ITGA8, Integrin subunit alpha 8, Sus scrofa

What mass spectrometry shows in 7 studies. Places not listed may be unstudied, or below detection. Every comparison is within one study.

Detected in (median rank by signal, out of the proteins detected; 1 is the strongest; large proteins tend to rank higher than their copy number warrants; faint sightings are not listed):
  artery  #260 of 2100 (1 study)
  lung  #810 of 4600 (1 study)
  glomerulus  #450 of 1400 (1 study)
  left atrium  #2000 of 5200 (1 study)
  lung  #2500 of 6100 (1 study)
  lung lower lobe  #2000 of 3200 (1 study)
  endometrium  #2900 of 5100 (1 study)
  right atrium  #3100 of 5200 (1 study)

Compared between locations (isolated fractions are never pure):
  right atrium vs right ventricle, in heart tissue biopsies of pigs: quantified only in right atrium (n=3)